Arabidopsis thaliana Alpha/beta-Hydrolases superfamily protein (At3g47590)

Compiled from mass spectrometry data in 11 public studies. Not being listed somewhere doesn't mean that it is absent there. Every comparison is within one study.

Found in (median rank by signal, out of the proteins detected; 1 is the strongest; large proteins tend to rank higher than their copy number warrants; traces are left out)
- shoot	rank 1400 of 6100 (2 studies, 1100 to 1700)
- root	rank 1600 of 7100 (4 studies, 1300 to 1900)
- seedling	rank 3100 of 5800 (5 studies, 660 to 4000)

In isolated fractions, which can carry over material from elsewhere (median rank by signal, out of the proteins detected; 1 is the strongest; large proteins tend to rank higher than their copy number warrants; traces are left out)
- hypocotyl, cytosol	rank 700 of 2900 (1 study)

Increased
- seedlings of Arabidopsis thaliana Col-0; 150 mM NaCl for 2 days vs untreated, in Col-0: 2-fold (n=3)
- Arabidopsis thaliana Col-0 plants; nitrogen starvation vs control with nitrogen: 1.6-fold (n=4)
- Arabidopsis thaliana plants; nitrogen starvation vs control with nitrogen, in atg5 knockout: 1.9-fold (n=4)
- Arabidopsis thaliana plants; nitrogen starvation vs control with nitrogen, in atg7 knockout: 1.5-fold (n=4)